# Chlorocebus sabaeus F11R (F11 receptor)

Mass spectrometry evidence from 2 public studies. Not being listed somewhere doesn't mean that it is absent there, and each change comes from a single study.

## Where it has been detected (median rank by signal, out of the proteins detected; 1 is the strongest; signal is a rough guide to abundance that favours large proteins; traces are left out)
  COS-7 cells: rank 3600 of 7900 (1 study)
  Vero E6 cells: rank 3800 of 6100 (1 study)
  Vero E6 cells (Chlorocebus sabaeus with Severe acute respiratory syndrome coronavirus 2): rank 4100 of 6100 (1 study)